Schizosaccharomyces pombe SPBC29A3.06 Probable U3 small nucleolar RNA-associated protein 18 [P78750]

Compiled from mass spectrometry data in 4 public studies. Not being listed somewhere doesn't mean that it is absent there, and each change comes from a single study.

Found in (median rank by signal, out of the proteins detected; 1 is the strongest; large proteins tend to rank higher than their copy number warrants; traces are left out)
* cultured cells — no. 1300 of 3000 (2 studies, 1200 to 1500)

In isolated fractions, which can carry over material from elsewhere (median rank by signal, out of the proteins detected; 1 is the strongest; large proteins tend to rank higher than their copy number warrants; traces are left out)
* cultured cells, culture medium — no. 640 of 2800 (1 study)

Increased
* thiamine (5 h, slp1 repression) vs 0 h [fission yeast p41-nmt1:slp1 cells grown in EMM]: 1.5× (n=4)
* thiamine (6 h, slp1 repression) vs 0 h [fission yeast p41-nmt1:slp1 cells grown in EMM]: 1.6× (n=4)

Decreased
* phosphate-free medium for 4 h vs before starvation [Schizosaccharomyces pombe whole-cell lysates]: 1.4×
* phosphate-free medium for 8 h vs before starvation [Schizosaccharomyces pombe whole-cell lysates]: 1.6×
* phosphate-free medium for 12 h vs before starvation [Schizosaccharomyces pombe whole-cell lysates]: 1.5×
* phosphate-free medium for 24 h vs before starvation [Schizosaccharomyces pombe whole-cell lysates]: 1.5×